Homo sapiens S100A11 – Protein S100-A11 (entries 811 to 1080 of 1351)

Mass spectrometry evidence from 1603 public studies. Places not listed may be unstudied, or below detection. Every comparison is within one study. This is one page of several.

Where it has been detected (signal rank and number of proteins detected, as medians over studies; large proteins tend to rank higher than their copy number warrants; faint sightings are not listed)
• medulloblastoma tumor	#3100 of 8300 (1 study)
• low-grade serous ovarian cancer cells	#2000 of 3400 (1 study)
• PC-3 and PC-3M cells	#1800 of 2600 (1 study)
• HepAD38 cells	#2300 of 4400 (1 study)
• iPSC-derived neural cells	#3200 of 8300 (1 study)
• 293T cells	#2600 of 5400 (2 studies, 1600 to 3700)
• KARPAS-45 cells	#2100 of 3400 (1 study)
• Merkel cell carcinoma xenograft tumor (Homo sapiens with Mus musculus)	#3800 of 11000 (1 study)
• prefrontal cortex	#3400 of 8500 (1 study)
• Purkinje cells	#2100 of 3400 (1 study)
• retina	#2400 of 4100 (2 studies, 630 to 4100)
• iPSC-derived cardioids	#2500 of 4600 (1 study)
• frontal lobe	#2100 of 3000 (1 study)
• premotor cortex	#2300 of 3700 (1 study)
• MOLT-4 cells	#2700 of 5000 (1 study)
• KM12L4a cells	#2900 of 5600 (1 study)
• T-REx-293 cells	#3400 of 7100 (2 studies, 2900 to 3900)
• A673 cells	#3100 of 5900 (2 studies, 2200 to 4100)
• 293T cells (Homo sapiens with Severe acute respiratory syndrome coronavirus 2)	#3800 of 7600 (1 study)
• primary hepatocytes	#3000 of 4900 (3 studies, 1100 to 3900)
• SNU-423 cells	#3500 of 6600 (1 study)
• stem cell-derived cerebral organoids	#3500 of 5600 (1 study)
• Hep3B2.1-7 cells	#4000 of 6600 (1 study)
• KBM-7 cells	#4300 of 7500 (1 study)
• K029A cells	#4200 of 6600 (1 study)
• NCI-H929 cells	#5200 of 8500 (1 study)
• JJN-3 cells	#5600 of 8400 (1 study)
• mammary xenograft tumor (Homo sapiens with Mus musculus)	#5500 of 8100 (1 study)
• COR-L24 cells	#5900 of 8500 (1 study)

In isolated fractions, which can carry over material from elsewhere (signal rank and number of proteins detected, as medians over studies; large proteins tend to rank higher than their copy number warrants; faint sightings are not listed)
• SK-N-AS cells, plasma membrane	#26 of 4400 (1 study)
• MDA-MB-231 cells, cytosol	#26 of 4200 (1 study)
• MCF10A cells, extracellular vesicles	#18 of 1300 (2 studies, 11 to 25)
• 16HBE14o- cells, microvesicles	#31 of 3800 (1 study)
• 16HBE14o- cells, microvesicles (Homo sapiens with Mycobacteroides abscessus)	#37 of 4500 (1 study)
• engineered vascular tissue, soluble extract	#54 of 8100 (1 study)
• lung, soluble fraction	#30 of 2300 (1 study)
• DOK cells, migrasomes	#30 of 2300 (1 study)
• iPSC-derived astrocytes, extracellular vesicles	#39 of 3600 (1 study)
• THP-1 macrophages, culture medium	#25 of 1200 (3 studies, 23 to 110)
• iPSC-derived astrocytes, extracellular vesicles (Homo sapiens with JC polyomavirus)	#45 of 3600 (1 study)
• monocyte-derived macrophages, culture medium	#26 of 930 (1 study)
• NBL-S cells, plasma membrane	#66 of 4800 (1 study)
• endometrial tumor, extracellular vesicles	#29 of 900 (1 study)
• LS1034 cells, culture medium	#74 of 5700 (1 study)
• circulating angiogenic cells, culture medium	#41 of 1100 (1 study)
• pancreatic cancer cell lines, nucleus	#66 of 2800 (1 study)
• fibroblasts, mitochondria-enriched membranes	#69 of 3100 (1 study)
• SW480 cells, culture medium	#76 of 3700 (2 studies, 31 to 120)
• RL95-2 cells, extracellular vesicles	#48 of 1400 (1 study)
• brain microvascular endothelial cells, culture medium	#57 of 1700 (1 study)
• PANC-1 cells, culture medium	#76 of 2800 (1 study)
• seminal plasma, extracellular vesicles	#68 of 2200 (1 study)
• BxPC-3 cells, culture medium	#74 of 2600 (1 study)
• pancreatic ductal adenocarcinoma cells, secretome	#83 of 3100 (1 study)
• MCF7 cells, extracellular vesicles	#73 of 2100 (3 studies, 68 to 310)
• iPSC-derived astrocytes, culture medium	#99 of 3100 (1 study)
• bronchial epithelial cells, mucus	#110 of 4000 (1 study)
• IMR-90 cells, soluble fraction	#150 of 7100 (1 study)
• OMM2.5 cells, extracellular vesicles	#73 of 1600 (1 study)
• 16HBE14o- cells, extracellular vesicles	#53 of 830 (1 study)
• adipose-derived mesenchymal stromal cells, culture medium	#120 of 3700 (2 studies, 110 to 130)
• MIA PaCa-2 cells, culture medium	#98 of 2500 (3 studies, 85 to 320)
• amniotic fluid, extracellular vesicles	#110 of 3400 (3 studies, 11 to 140)
• neutrophils, cytosol	#62 of 980 (2 studies, 28 to 95)
• THP-1 cells, culture medium	#89 of 2000 (1 study)
• umbilical cord mesenchymal stem cells, extracellular vesicles	#23 of 120 (1 study)
• pancreatic stellate cells, culture medium	#100 of 2100 (1 study)
• spinal microtissues, culture medium	#65 of 830 (1 study)
• hBMSC-TERT cells, culture medium	#32 of 180 (1 study)
• neutrophils, neutrophil extracellular traps	#62 of 640 (1 study)
• MDA-MB-231 cells, extracellular vesicles	#80 of 1000 (8 studies, middle half 51 to 160)
• myotubes, culture medium	#130 of 2500 (1 study)
• U937 cells, culture medium	#120 of 2100 (1 study)
• MDA-MB-231 cells, culture medium	#120 of 2000 (3 studies, 49 to 480)
• appendix, lysosome-enriched fraction	#120 of 2100 (1 study)
• SK-OV-3 cells, extracellular vesicles	#94 of 1200 (1 study)
• foreskin fibroblasts, cytoplasm	#210 of 5900 (1 study)
• MIA PaCa-2 cells, membranes	#130 of 2300 (1 study)
• pancreatic cancer cell lines, culture medium	#150 of 2900 (2 studies, 150 to 160)
• LN-308 cells, culture medium	#92 of 1100 (1 study)
• C91/PL cells, virions (Homo sapiens with Human T-lymphotropic virus 1)	#130 of 2100 (1 study)
• vascular smooth muscle cells, extracellular vesicles	#140 of 2300 (2 studies, 53 to 220)
• MHCC97L cells, culture medium	#98 of 1100 (1 study)
• lung cancer cell lines, culture medium	#190 of 4100 (1 study)
• stem cells from human exfoliated deciduous teeth, culture medium	#140 of 2100 (1 study)
• mesenchymal stromal cells, extracellular vesicles	#150 of 2200 (1 study)
• dental pulp stem cells, culture medium	#150 of 2300 (1 study)
• BxPC-3 cells, extracellular vesicles	#190 of 3600 (2 studies, 98 to 290)
• lung, extracellular vesicles	#140 of 1800 (1 study)
• skin fibroblasts, extracellular vesicles	#75 of 520 (1 study)
• breast, extracellular matrix	#77 of 540 (1 study)
• Caco-2 cells, culture medium	#150 of 2100 (2 studies, 110 to 200)
• endothelial cells, soluble fraction	#77 of 530 (1 study)
• JEG-3 cells, extracellular vesicles	#140 of 1600 (1 study)
• glioma cells, extracellular vesicles	#110 of 980 (1 study)
• HT-29 cells, culture medium	#160 of 2200 (1 study)
• JEG-3 cells, extracellular vesicles (Homo sapiens with Zika virus)	#140 of 1600 (1 study)
• HCC4011 cells, culture medium	#100 of 850 (1 study)
• colorectal cancer cell lines, culture medium	#230 of 4100 (1 study)
• bone marrow mesenchymal stromal cells, culture medium	#160 of 1900 (1 study)
• virions (Human betaherpesvirus 5 with Homo sapiens)	#170 of 2300 (2 studies, 95 to 250)
• aortic valve, extracellular vesicles	#110 of 900 (1 study)
• iPSC-derived cardiac fibroblast matrix, decellularized extracellular matrix	#280 of 5700 (1 study)
• LoVo cells, extracellular vesicles	#160 of 2000 (1 study)
• HCT116 cells, membranes	#230 of 3800 (1 study)
• HS-5 cells, culture medium	#160 of 1900 (1 study)
• stomach, ultrafiltrate below 10 kDa	#160 of 1700 (1 study)
• A549 cells, cytosol	#59 of 240 (1 study)
• nasal epithelial cells, mucus	#240 of 4000 (1 study)
• mesenchymal stem cells, culture medium	#120 of 950 (1 study)
• BxPC-3 cells, extracellular vesicles (Homo sapiens with Rattus norvegicus)	#120 of 960 (1 study)
• amniotic epithelial cells, culture medium	#120 of 890 (1 study)
• A549 cells, cytosol (Homo sapiens with Influenza A virus)	#62 of 240 (1 study)
• HUVEC, extracellular vesicles (Homo sapiens with Zika virus)	#100 of 660 (1 study)
• LoVo cells, culture medium	#190 of 2100 (1 study)
• AGS cells, extracellular vesicles	#160 of 1400 (1 study)
• endothelial cell-pericyte junctions, cell-cell junctions	#110 of 630 (1 study)
• AC16 cells, extracellular vesicles	#190 of 2000 (1 study)
• MRC-5 cells, extracellular vesicles	#120 of 830 (1 study)
• ARPE-19 cells, extracellular vesicles	#180 of 1700 (1 study)
• palmar fascia, decellularized extracellular matrix	#91 of 430 (1 study)
• pancreatic cancer cell lines, cell surface	#260 of 3600 (1 study)
• placenta, extracellular matrix	#150 of 1100 (1 study)
• saliva, extracellular vesicles	#140 of 900 (2 studies, 120 to 160)
• MCF7 cells, cytosol	#130 of 810 (1 study)
• cancer-associated fibroblasts, culture medium	#290 of 4100 (1 study)
• naive pluripotent stem cells, chromatin	#350 of 5600 (1 study)
• HIPEC cells, extracellular vesicles	#220 of 2200 (1 study)
• HIPEC cells, extracellular vesicles (Homo sapiens with Human betaherpesvirus 5)	#220 of 2300 (1 study)
• fibroblasts, virions (human cytomegalovirus with Homo sapiens)	#95 of 400 (1 study)
• ASC52telo cells, extracellular vesicles	#290 of 3700 (1 study)
• stromal vascular fraction, extracellular vesicles	#95 of 390 (1 study)
• colorectal cancer organoids, culture medium	#290 of 3700 (1 study)
• H3255 cells, culture medium	#140 of 840 (1 study)
• MCF-7 cells, culture medium	#120 of 580 (1 study)
• adipocytes, culture medium	#190 of 1600 (1 study)
• urine, extracellular vesicles	#200 of 1700 (7 studies, 69 to 510)
• HaCaT cells, culture medium	#160 of 980 (2 studies, 62 to 250)
• WI-26 fibroblasts, culture medium	#220 of 2000 (1 study)
• HEK293 cells, culture medium	#250 of 2500 (1 study)
• PLB-985 cells, extracellular vesicles	#200 of 1500 (1 study)
• U2OS cells, mitochondria-enriched membranes	#320 of 3900 (1 study)
• MIA PaCa-2 cells, soluble fraction	#230 of 2000 (1 study)
• 3D bone model, culture medium	#250 of 2300 (1 study)
• fibroblasts, cytosol	#410 of 6100 (1 study)
• HBEC34-KT cells, culture medium	#200 of 1400 (1 study)
• cardiac progenitor cells, extracellular vesicles	#170 of 960 (2 studies, 82 to 250)
• bronchial epithelial cells, apical secretome	#120 of 500 (1 study)
• HPDE6-C7 cells, cell-derived extracellular matrix	#130 of 570 (1 study)
• bone marrow mesenchymal stem cells, culture medium	#160 of 870 (1 study)
• MM.1S cells, cell surface	#300 of 2900 (1 study)
• PLB-985 cells, extracellular vesicles (Homo sapiens with Aspergillus fumigatus)	#220 of 1500 (1 study)
• fibroblasts, cytosol (Homo sapiens with Murine respirovirus)	#440 of 5900 (1 study)
• Ewing sarcoma xenograft tumors, plasma membrane (Homo sapiens with Mus musculus)	#250 of 1800 (1 study)
• bronchoalveolar lavage fluid, depleted of abundant proteins	#240 of 1700 (1 study)
• carotid atherosclerotic plaque, extracellular vesicles	#180 of 980 (2 studies, 140 to 220)
• brain microvascular endothelial cells, extracellular vesicles (Homo sapiens with Escherichia coli)	#200 of 1200 (1 study)
• COLO 205 cells, culture medium	#280 of 2200 (1 study)
• HT-29 cells, extracellular vesicles	#280 of 2300 (1 study)
• LAPC-4 cells, extracellular vesicles	#440 of 5600 (1 study)
• keratinocytes, culture medium	#230 of 1400 (2 studies, 180 to 270)
• MDA-MB-231 cells, nucleus	#420 of 4600 (1 study)
• NB-EBC1 cells, plasma membrane	#440 of 5000 (1 study)
• salivary pellicle, pellicle	#130 of 430 (1 study)
• brain microvascular endothelial cells, extracellular vesicles	#290 of 2200 (2 studies, 180 to 410)
• MHCCLM3 cells, extracellular vesicles	#240 of 1500 (1 study)
• Huh7 cells, polysomes	#210 of 1100 (1 study)
• mammary epithelial cells, ribosomes	#190 of 880 (1 study)
• HCC4006 cells, culture medium	#190 of 850 (1 study)
• lung, insoluble fraction	#240 of 1400 (1 study)
• HCT116 cells, culture medium	#320 of 2400 (2 studies, 250 to 390)
• H1650 cells, culture medium	#180 of 730 (1 study)
• P493-6 cells, membranes	#350 of 2700 (1 study)
• fibroblasts, culture medium	#170 of 620 (1 study)
• skin, amyloid fibril extract	#300 of 1900 (1 study)
• breast adipose tissue, extracellular vesicles	#330 of 2300 (1 study)
• regulatory T cells, extracellular vesicles	#210 of 840 (1 study)
• MCF7 cells, membrane and organelle fraction	#310 of 1800 (1 study)
• placental mesenchymal stromal cells, extracellular vesicles	#210 of 880 (1 study)
• ascites, extracellular vesicles	#290 of 1600 (2 studies, 56 to 530)
• T-47D cells, extracellular vesicles	#190 of 690 (1 study)
• breast cancer cell lines, culture medium	#280 of 1500 (1 study)
• MDA-MB-231 cells, membranes	#490 of 4300 (1 study)
• HNSCC cell lines, culture medium	#410 of 3000 (1 study)
• leukocyte- and platelet-rich fibrin, culture medium	#230 of 900 (1 study)
• glioblastoma cells, culture medium	#370 of 2400 (1 study)
• H2228 cells, culture medium	#290 of 1300 (1 study)
• MHCC97L cells, extracellular vesicles	#310 of 1500 (1 study)
• PANC-1 cells, extracellular vesicles	#410 of 2500 (1 study)
• HEK293F cells, cytosol	#440 of 2900 (1 study)
• skin, cellular extract	#320 of 1500 (1 study)
• SK-N-BE(2)-C cells, plasma membrane	#590 of 4900 (1 study)
• amniotic mesenchymal stem cells, culture medium	#260 of 970 (1 study)
• endothelial cells, extracellular vesicles	#280 of 1100 (1 study)
• HL-60 cells, nucleus	#380 of 1900 (1 study)
• SW480 cells, extracellular vesicles	#370 of 1600 (2 studies, 180 to 560)
• glioblastoma cells, mitochondria-associated membranes	#790 of 7500 (1 study)
• Expi293F cells, extracellular vesicles	#490 of 2900 (1 study)
• MEG-01 cells, secretome	#450 of 2300 (1 study)
• AsPC-1 cells, culture medium	#360 of 1300 (1 study)
• engineered vascular tissue, ECM-enriched extract (guanidine)	#890 of 7800 (1 study)
• Caco-2 cells, extracellular vesicles	#410 of 1700 (1 study)
• hippocampus, lysis buffer extract	#670 of 4300 (1 study)
• BEAS-2B cells, cytoplasm	#650 of 3800 (1 study)
• BJ fibroblasts, protein aggregates	#410 of 1500 (1 study)
• HEK293 cells, cytosol	#630 of 3500 (1 study)
• AGS cells, extracellular vesicles (Homo sapiens with Helicobacter pylori)	#420 of 1600 (1 study)
• umbilical vein endothelial cells, mitochondria (Homo sapiens with Acinetobacter baumannii)	#540 of 2600 (1 study)
• IMR-90 cells, insoluble fraction	#970 of 7300 (1 study)
• HPDE cells, culture medium	#520 of 2000 (1 study)
• blood plasma, depleted of abundant proteins	#600 of 2600 (2 studies, 310 to 880)
• NCI-H358 cells in decellularized lung scaffold, extracellular matrix extract (Homo sapiens with Rattus norvegicus)	#640 of 3000 (1 study)
• HCT116 cells, nucleus	#740 of 3500 (1 study)
• brain white matter, myelin	#840 of 4600 (1 study)
• N/TERT keratinocytes, cell surface	#680 of 2800 (1 study)
• white matter, extracellular vesicles	#770 of 3500 (1 study)
• hippocampus, RIPA buffer extract	#850 of 4200 (1 study)
• HEK293 cells, mitochondria	#950 of 5000 (2 studies, 760 to 1100)
• SH-SY5Y cells, plasma membrane	#930 of 4600 (1 study)
• NCI-H358 tumoroids, extracellular matrix extract	#690 of 2500 (1 study)
• cerebral cortex, microvessels	#1100 of 6100 (1 study)
• induced pluripotent stem cells, mitochondria-enriched membranes	#840 of 3300 (1 study)
• HEK293T cells, extracellular vesicles	#960 of 4200 (1 study)
• rhabdomyosarcoma cells, membranes	#1000 of 4500 (1 study)
• H1299 cells, nuclear inclusions	#910 of 3300 (1 study)
• NCCIT cells, membranes	#920 of 3400 (1 study)
• PC-3 cells, membranes	#1200 of 4600 (1 study)
• neuroblastoma xenograft, plasma membrane	#1200 of 4300 (1 study)
• retina, RIPA buffer extract	#1300 of 4600 (1 study)

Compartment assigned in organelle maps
• cytosol	U2OS cells, NCI-H1975 cells, Flp-In 293 cells, HFFF2 cells, HEK293 cells, SGBS adipocytes, SGBS preadipocytes, THP-1 cells, HaCaT cells, CFBE41o- cells, A549 cells
• cytoplasm	MRC-5 cells, fibroblasts, liver

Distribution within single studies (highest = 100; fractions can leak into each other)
• autonomic ganglia cancer cell lines 100, kidney cancer cell lines 92, thyroid cancer cells 90, pancreas cancer cell lines 82, down to bone cancer cell lines 24
• RERF-LC-KJ cells 100, ABC-1 cells 72, PC-3 cells 5
• HCC70 cells 100, HCC1954 cells 66, MCF7 cells 63, HCC1187 cells 54, down to HCC1569 cells 34
• HCC1143 cells 100, SUM149PT cells 80, MCF7 cells 78, BT-20 cells 70, down to CAL-51 cells 37
• induced pluripotent stem cells 100, neural progenitor cells 30, cortical neurons 15
• hepatic stellate cells 100, Kupffer cells 85, liver sinusoidal endothelial cells 49
• foreskin fibroblasts 100, embryoid bodies 13, induced pluripotent stem cells 11
• HT-29 cells 100, RKO cells 33, induced pluripotent stem cells 15
• foreskin fibroblasts 100, embryoid bodies 23, embryonic stem cells 21
• foreskin fibroblasts 100, embryoid bodies 76, embryonic stem cells 18
• THP-1 cells 100, U-937 cells 96, SKM-1 cells 91, OCI-AML2 cells 91, down to ME-1 cells 1
• G-361 cells 100, RPMI-7951 cells 92, A375 cells 64, SK-MEL-3 cells 64, down to SK-MEL-1 cells 35
• TALL-104 cells 100, DND-41 cells 58, HPB-ALL cells 52, MOLT-16 cells 42, down to 697 cells 3
• MDA-MB-231 cells extracellular vesicles 100, MDA-MB-453 cells extracellular vesicles 51, MCF7 cells extracellular vesicles 38, ZR-75 cells extracellular vesicles 19
• KYSE-270 cells 100, SU.86.86 cells 59, COR-L24 cells 3
• AsPC-1 cells 100, Hs 766T cells 70, PL45 cells 45, MIA PaCa-2 cells 26
• foreskin fibroblasts 100, 2102Ep cells 38, embryonic stem cells 13
• MKN cells 100, NUGC cells 44, HFE cells 14
• HUVEC 100, iPSC-derived endothelial cells 88, induced pluripotent stem cells 6
• CAL-33 cells 100, SK-N-AS cells 47, HEK293T cells 6, Jurkat cells 2
• adipocytes 100, stromal vascular fraction 67, white adipose tissue 43
• RPE1 cells 100, U2OS cells 94, HCT116 cells 60, HEK293T cells 14
• PLC/PRF/5 cells 100, HuH-6 cells 48, HLF cells 46, HLE cells 36, down to Hep3B cells 3
• NCI-H1975 cells 100, MCF7 cells 92, A431 cells 65, NCI-H2030 cells 62, down to K562 cells 19
• MM.1S cells extracellular vesicles 100, H929 cells extracellular vesicles 3, U266 cells extracellular vesicles 1
• AsPC-1 cells 100, HPAC cells 66, Panc 10.05 cells 31, PANC-1 cells 17, down to SW1990 cells 8
• PLC/PRF/5 cells 100, Huh-6 cells 48, HLF cells 46, HLE cells 36, down to Hep3B cells 3
• astrocytes 100, GIN8 cells 20, GIN31 cells 18, GIN28 cells 16
• astrocytes membranes 100, GIN8 cells membranes 43, GIN28 cells membranes 41, GIN31 cells membranes 40
• pancreatic stellate cells 100, PANC-1 and stellate cell co-culture 50, PANC-1 cells 46
• KURAMOCHI cells 100, SK-OV-3 cells 87, JHOC-5 cells 86, OVSAHO cells 61, down to A2780 cells 8
• gastric tumor tissue 100, gastric tumor stroma 56, gastric tumor tissue immune cells 32
• MCF10A cells 100, BT-549 cells 51, MDA-MB-231 cells 39
• fractions of MDA-MB-231 cells: large extracellular vesicles 100, motile vesicles 50, small extracellular vesicles 39, blebbisomes 39

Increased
• human 22Rv1 prostate cancer cells; PeS-9 (4 µM, 48 h) vs DMSO vehicle: 1.7× (n=3)
• human A375 melanoma cells; CR-1-31-B (10 nM, 36 h) vs DMSO: 1.6× (n=4)
• human A549 lung adenocarcinoma cells; bleomycin (60 ug/mL, 72 h) vs DMSO control: 2× (n=5)
• human A673 Ewing sarcoma cells with doxycycline-inducible EWSR1-FLI1 shRNA; doxycycline-induced EWSR1-FLI1 knockdown vs untreated: 3.2× (n=3)
• albumin-depleted amniotic fluid from pregnant women; about 31-33 weeks vs about 20 weeks of gestation: 2.2× (n=7)